PAE5 Pectin acetylesterase 5, Arabidopsis thaliana

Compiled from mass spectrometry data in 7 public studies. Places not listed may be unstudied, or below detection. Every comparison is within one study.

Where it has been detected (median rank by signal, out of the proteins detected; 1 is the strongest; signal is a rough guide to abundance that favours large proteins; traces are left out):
• root; rank 3700 of 6100 (4 studies, 2000 to 5400)
• whole plant; rank 5200 of 8500 (2 studies, 4400 to 6000)

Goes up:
• Cvi-0 vs Col-0, imbibed seeds, monosomal fraction [seeds of Arabidopsis thaliana accession Cvi-0 vs seeds of Arabidopsis thaliana accession Col-0]: 2.1x (n=3)
• carbon starvation vs control with carbon [Arabidopsis thaliana Col-0 plants]: 2.2x (n=4)
• nitrogen starvation vs control with nitrogen [Arabidopsis thaliana Col-0 plants]: 2.2x (n=4)
• carbon starvation vs control with carbon, in atg5 knockout [Arabidopsis thaliana plants]: quantified only in atg5 carbon starvation (n=4)
• carbon starvation vs control with carbon, in atg7 knockout [Arabidopsis thaliana plants]: quantified only in atg7 carbon starvation (n=4); this study has 2 more such comparisons